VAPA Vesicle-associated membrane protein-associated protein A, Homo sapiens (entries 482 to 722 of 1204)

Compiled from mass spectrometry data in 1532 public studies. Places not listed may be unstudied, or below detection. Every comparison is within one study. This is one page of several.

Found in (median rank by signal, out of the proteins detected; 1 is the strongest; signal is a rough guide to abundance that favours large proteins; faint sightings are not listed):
* soleus muscle [#770 of 4700 (2 studies, 590 to 940)]
* LM3 cells [#820 of 5300 (1 study)]
* cardiac fibroblasts [#640 of 3200 (2 studies, 420 to 850)]
* pancreatic tumor [#800 of 5100 (4 studies, 520 to 1100)]
* midbrain organoids [#740 of 4400 (2 studies, 730 to 760)]
* Hep3B2.1-7 cells [#920 of 6600 (1 study)]
* sonicate fluid [#600 of 2700 (1 study)]
* kidney cortex [#780 of 4600 (2 studies, 770 to 790)]
* LNCaP AI cells [#940 of 6700 (1 study)]
* blood neutrophils [#670 of 3500 (10 studies, middle half 570 to 940)]
* neutrophils [#620 of 2900 (5 studies, 490 to 1400)]
* honeycomb cyst airway [#680 of 3500 (1 study)]
* gingival crevicular fluid (Homo sapiens with microbial community) [#570 of 2500 (1 study)]
* frontal cortex [#680 of 3500 (6 studies, 190 to 900)]
* hepatocyte spheroids [#650 of 3200 (3 studies, 640 to 660)]
* T24 cells [#920 of 6400 (2 studies, 620 to 1200)]
* bone marrow plasma cells [#810 of 4900 (2 studies, 780 to 840)]
* hTERT RPE-1 cells [#980 of 7100 (3 studies, 750 to 1300)]
* PSN1 cells [#1100 of 8900 (1 study)]
* myoblasts [#600 of 2700 (2 studies, 560 to 640)]
* HBLAK cells [#570 of 2400 (1 study)]
* prostate tumor xenograft [#450 of 1500 (1 study)]
* KURAMOCHI cells [#830 of 5100 (1 study)]
* MAST109 cells [#1100 of 8700 (1 study)]
* SH-SY5Y cells [#980 of 7100 (15 studies, middle half 650 to 1200)]
* ventricular zone [#590 of 2600 (1 study)]
* HAP1 cells [#980 of 7000 (12 studies, middle half 640 to 1200)]
* adipose tissue mast cells [#640 of 3000 (1 study)]
* A375 cells [#880 of 5600 (14 studies, middle half 810 to 1400)]
* A-498 cells [#860 of 5300 (2 studies, 660 to 1100)]
* MNT-1 cells [#900 of 5800 (2 studies, 280 to 1500)]
* KG-1a cells [#910 of 6000 (1 study)]
* A431/CCKBR cells [#700 of 3500 (1 study)]
* T47D cells [#770 of 4300 (8 studies, middle half 620 to 1300)]
* monocytes [#640 of 2900 (4 studies, 470 to 990)]
* IGROV1 cells [#860 of 5200 (1 study)]
* blastocyst [#910 of 5800 (1 study)]
* cancer cell lines [#1000 of 6900 (2 studies, 720 to 1300)]
* liver [#830 of 4700 (19 studies, middle half 680 to 1400)]
* IMR-32 cells [#680 of 3200 (1 study)]
* SUP-T1 cells [#630 of 2700 (2 studies, 380 to 880)]
* HepaRG cells [#570 of 2200 (3 studies, 510 to 780)]
* bladder cancer cell lines [#850 of 4900 (1 study)]
* subcutaneous adipose tissue [#680 of 3100 (4 studies, 230 to 840)]
* SK-BR-3 cells [#910 of 5600 (3 studies, 260 to 1500)]
* OMM2.5 cells [#710 of 3400 (1 study)]
* vertebra bone marrow [#900 of 5400 (1 study)]
* peripheral blood mononuclear cells [#940 of 5900 (5 studies, 300 to 2100)]
* induced pluripotent stem cells [#1000 of 7000 (20 studies, middle half 730 to 1500)]
* osteoblasts [#1000 of 7100 (1 study)]
* astrocytes [#780 of 4000 (3 studies, 330 to 870)]
* placenta barrier model [#1000 of 7000 (1 study)]
* T-REx-293 cells [#1000 of 7100 (2 studies, 1000 to 1100)]
* epidermis [#470 of 1400 (4 studies, 360 to 800)]
* NBL-S cells [#770 of 3900 (1 study)]
* HMEC-1 cells [#720 of 3300 (1 study)]
* alveolar type 2 epithelial cells [#640 of 2600 (1 study)]
* SF188 cells [#660 of 2800 (1 study)]
* colon mucosa [#760 of 3700 (4 studies, 530 to 1200)]
* diffuse intrinsic pontine glioma cells [#640 of 2600 (1 study)]
* BE(2)-C cells [#930 of 5400 (2 studies, 810 to 1000)]
* WM-266-4 cells [#620 of 2500 (1 study)]
* H1975 cells [#690 of 3000 (1 study)]
* high-grade glioma [#850 of 4600 (1 study)]
* pancreatic islets [#860 of 4700 (3 studies, 370 to 2300)]
* hepatocytes [#750 of 3500 (7 studies, 520 to 1200)]
* lung [#740 of 3400 (9 studies, middle half 460 to 1200)]
* intestinal epithelial cell monolayers [#940 of 5500 (1 study)]
* intestine [#590 of 2200 (1 study)]
* TT cells [#1100 of 8100 (1 study)]
* colorectal cancer organoids [#1000 of 6200 (3 studies, 690 to 1600)]
* neuroblastoma cells [#610 of 2300 (2 studies, 280 to 940)]
* pluripotent stem cells [#960 of 5600 (1 study)]
* KBM-7 cells [#1100 of 7500 (1 study)]
* MEL202 R625G-DEG cells [#1100 of 7900 (1 study)]
* vestibular schwannoma [#300 of 530 (1 study)]
* A375R cells [#960 of 5600 (1 study)]
* white matter [#570 of 2000 (6 studies, 310 to 1300)]
* HPDE cells [#650 of 2500 (1 study)]
* chorionic villi [#440 of 1100 (2 studies, 400 to 470)]
* myospheres [#640 of 2500 (1 study)]
* KM12 cells [#960 of 5500 (2 studies, 530 to 1400)]
* MCF7-TR cells [#460 of 1300 (1 study)]
* OE33 cells [#880 of 4600 (2 studies, 600 to 1200)]
* SK-N-BE(2) cells (Homo sapiens with Human alphaherpesvirus 3) [#970 of 5600 (1 study)]
* AsPC-1 cells [#820 of 4000 (3 studies, 290 to 930)]
* HEK293T cells [#940 of 5300 (46 studies, middle half 710 to 1300)]
* medulla oblongata [#700 of 2900 (1 study)]
* HCC1937 cells [#830 of 4100 (1 study)]
* LNCaP cells [#920 of 5000 (8 studies, middle half 690 to 1300)]
* tumor [#1000 of 6200 (1 study)]
* placental villi (Homo sapiens with Zika virus) [#740 of 3200 (1 study)]
* QH cells [#780 of 3500 (1 study)]
* occipital cortex [#820 of 3800 (1 study)]
* Mast97 cells [#1200 of 8700 (1 study)]
* kidney tubules [#940 of 5000 (1 study)]
* MCF7 and T47D cells [#1100 of 7400 (1 study)]
* circulating osteoprogenitor cells [#710 of 2900 (1 study)]
* HUVEC-CS cells [#1000 of 5900 (1 study)]
* SUIT-2 cells [#670 of 2500 (1 study)]
* NCI-H1650 cells [#770 of 3300 (1 study)]
* UM-UC-3 cells [#860 of 4100 (2 studies, 830 to 900)]
* Ewing sarcoma xenograft tumors (Homo sapiens with Mus musculus) [#1000 of 5600 (1 study)]
* GSC456 glioblastoma stem cells [#1100 of 7000 (1 study)]
* iPSC-derived microglia [#930 of 4800 (4 studies, 480 to 1300)]
* nasal mucosa [#850 of 4000 (1 study)]
* SW1463 cells [#1200 of 8600 (1 study)]
* brainstem [#850 of 4000 (1 study)]
* temporal lobe [#830 of 3800 (1 study)]
* NALM-6 cells [#1200 of 8100 (1 study)]
* 451Lu cells [#850 of 4000 (1 study)]
* LS1034 cells [#1200 of 7900 (1 study)]
* teratoma [#800 of 3400 (1 study)]
* SW480 and SW620 cells [#820 of 3700 (1 study)]
* medulloblastoma tumor [#1200 of 8300 (1 study)]
* SUM159PT cells [#1000 of 5600 (6 studies, 270 to 1200)]
* RPE1 cells [#840 of 3800 (4 studies, 660 to 1500)]
* kidney tubulointerstitium [#1100 of 6800 (1 study)]
* bone marrow mesenchymal stem cells [#870 of 4000 (3 studies, 520 to 1100)]
* skeletal muscle [#630 of 2100 (17 studies, middle half 530 to 770)]
* ascending colon [#660 of 2300 (1 study)]
* VM-Cub-1 cells [#680 of 2400 (1 study)]
* OCI-AML3 cells [#910 of 4300 (3 studies, 470 to 1600)]
* urinary bladder [#940 of 4600 (1 study)]
* trophoblast stem cells [#1000 of 5200 (2 studies, 690 to 1300)]
* infrarenal aorta [#670 of 2300 (1 study)]
* P12-ICHIKAWA cells [#800 of 3300 (1 study)]
* MOLT-16 cells [#810 of 3400 (1 study)]
* parietal cortex [#850 of 3700 (1 study)]
* SGBS preadipocytes [#710 of 2600 (1 study)]
* pancreatic duct-like organoids [#1000 of 5200 (2 studies, 850 to 1200)]
* THP-1 macrophages (Homo sapiens with Vaccinia virus) [#1200 of 7200 (1 study)]
* NCI-H292 cells [#630 of 2000 (1 study)]
* breast tumor [#850 of 3700 (8 studies, middle half 620 to 1100)]
* CD8+ T cell clones [#750 of 2800 (1 study)]
* pancreatic tumor epithelium [#790 of 3200 (1 study)]
* LM2 cells [#1200 of 7400 (1 study)]
* brown adipocytes [#780 of 3100 (1 study)]
* T2 cells [#970 of 4700 (1 study)]
* HPNE cells [#1000 of 4900 (1 study)]
* lymphoma cell lines [#1400 of 9100 (1 study)]
* metastatic pancreatic ductal adenocarcinoma tumor [#1200 of 7000 (1 study)]
* trigeminal ganglion [#680 of 2300 (1 study)]
* HEK293T cells (Homo sapiens with Severe acute respiratory syndrome coronavirus 2) [#1000 of 5200 (1 study)]
* skeletal muscle myotubes [#840 of 3400 (2 studies, 610 to 1100)]
* bone marrow stromal stem cells [#870 of 3700 (1 study)]
* meningioma [#580 of 1600 (2 studies, 570 to 590)]
* choroid plexus organoids [#1100 of 6300 (1 study)]
* T-ALL cells [#660 of 2100 (1 study)]
* patient-derived tumoroids [#1200 of 6600 (1 study)]
* chronic lymphocytic leukemia cells [#900 of 3800 (3 studies, 860 to 1000)]
* HK-2 cells [#1000 of 4600 (2 studies, 320 to 1700)]
* low-grade serous ovarian cancer cells [#850 of 3400 (1 study)]
* mitral valve [#800 of 3000 (1 study)]
* left atrial appendage [#690 of 2200 (1 study)]
* jejunal enteroids [#1200 of 6700 (1 study)]
* SK-N-BE(2)-C cells [#1000 of 4700 (1 study)]
* naive B cells [#860 of 3300 (2 studies, 840 to 880)]
* SUIT-2.028 cells [#620 of 1700 (1 study)]
* gingival epithelial cells [#500 of 1100 (1 study)]
* heart left ventricle [#840 of 3100 (5 studies, 420 to 1200)]
* glomeruli [#940 of 3800 (2 studies, 870 to 1000)]
* colorectal tumor [#960 of 4000 (5 studies, 860 to 1500)]
* melanoma [#1300 of 7300 (3 studies, 1100 to 1400)]
* RD cells (Homo sapiens with Enterovirus A71) [#770 of 2600 (1 study)]
* osteosarcoma cells [#1300 of 7100 (1 study)]
* kidney [#840 of 3100 (8 studies, middle half 780 to 1200)]
* NCI-H838 cells [#850 of 3100 (1 study)]
* adipose-derived stem cells [#840 of 3100 (1 study)]
* hematopoietic stem cells [#900 of 3500 (1 study)]
* patient-derived glioblastoma cells [#980 of 4100 (1 study)]
* differentiated SH-SY5Y cells [#560 of 1300 (1 study)]
* skin [#900 of 3400 (10 studies, middle half 800 to 990)]
* activated CD4+ T cells [#900 of 3400 (1 study)]
* brain parenchyma [#370 of 570 (1 study)]
* induced regulatory T cells [#910 of 3500 (1 study)]
* LUHMES cells [#1100 of 4700 (2 studies, 960 to 1200)]
* RT-112 cells [#790 of 2600 (1 study)]
* ECRF24 cells [#910 of 3300 (1 study)]
* BT12 cells [#770 of 2400 (1 study)]
* CCRF-CEM cells [#950 of 3600 (1 study)]
* aortic valve [#980 of 3800 (1 study)]
* femoral artery [#960 of 3600 (1 study)]
* myocardium [#850 of 2800 (1 study)]
* HEK293A cells [#1100 of 4400 (1 study)]
* RPTEC/TERT1 cells [#920 of 3300 (2 studies, 590 to 1300)]
* HPB-ALL cells [#910 of 3200 (1 study)]
* spleen [#910 of 3200 (1 study)]
* HSB-2 cells [#930 of 3300 (1 study)]
* amygdala [#670 of 1700 (1 study)]
* Capan-2 cells [#790 of 2400 (3 studies, 760 to 1400)]
* cartilage chondrocytes [#900 of 3100 (1 study)]
* ALL-SIL cells [#930 of 3300 (1 study)]
* cortical neurons [#750 of 2200 (1 study)]
* LNCaP-abl cells [#700 of 1900 (1 study)]
* internal thoracic artery endothelial cells [#890 of 3000 (1 study)]
* hepatic progenitor cells [#950 of 3400 (1 study)]
* PEER cells [#950 of 3400 (1 study)]
* SU-DIPGXIII cells [#830 of 2600 (1 study)]
* COR-L24 cells [#1500 of 8500 (1 study)]
* CD4+CCR6+ T cells [#1200 of 5000 (1 study)]
* bronchoalveolar lavage fluid [#730 of 2000 (3 studies, 520 to 860)]
* pancreatic stroma [#1200 of 5300 (1 study)]
* lens [#520 of 980 (1 study)]
* oocytes [#720 of 1900 (1 study)]
* paraganglioma [#970 of 3500 (1 study)]
* OVSAHO cells [#1200 of 5000 (1 study)]
* PC-3 and PC-3M cells [#850 of 2600 (1 study)]
* A549 cells (Homo sapiens with Influenza B virus) [#1200 of 5300 (1 study)]
* olfactory bulb [#920 of 3000 (2 studies, 720 to 1100)]
* neural stem cell spheroids [#860 of 2600 (1 study)]
* NB1 cells [#1500 of 8300 (2 studies, 920 to 2100)]
* NLF cells [#1000 of 3600 (1 study)]
* liver microtissues [#610 of 1300 (1 study)]
* Caki-2 cells [#770 of 2100 (2 studies, 560 to 980)]
* LOUCY cells [#1000 of 3600 (1 study)]
* naive pluripotent stem cells [#1100 of 4300 (1 study)]
* tumor interstitial fluid [#800 of 2200 (1 study)]
* KYSE-270 cells [#1500 of 8300 (1 study)]
* heart [#890 of 2800 (5 studies, 230 to 1300)]
* mesangial cells [#1400 of 6800 (1 study)]
* proximal colon [#670 of 1600 (1 study)]
* SNU-423 cells [#1400 of 6600 (1 study)]
* QBI-293 cells [#1400 of 7000 (1 study)]
* SK-N-BE(2) cells [#1400 of 6600 (2 studies, 820 to 1900)]
* thrombus [#830 of 2300 (1 study)]
* NCH82 cells [#880 of 2600 (1 study)]
* KARPAS-45 cells [#1000 of 3400 (1 study)]
* distal colon [#690 of 1600 (1 study)]
* stem cell-derived cardiomyocyte aggregates [#1100 of 4000 (1 study)]
* C1R cells [#820 of 2200 (1 study)]
* Hs 766T cells [#910 of 2700 (1 study)]
* endometrium [#1100 of 4000 (1 study)]
* ovarian carcinoma [#1200 of 4400 (1 study)]
* iPSC-derived skeletal muscle cells [#600 of 1200 (1 study)]
* BJ fibroblasts [#870 of 2500 (1 study)]
* imBMEP-A cells [#1000 of 3500 (1 study)]
* umbilical cord blood [#820 of 2200 (1 study)]
* SCC13 cells [#1200 of 4400 (1 study)]
* T cells [#1100 of 4000 (7 studies, 86 to 1300)]
* iPSC-derived podocytes [#1000 of 3400 (1 study)]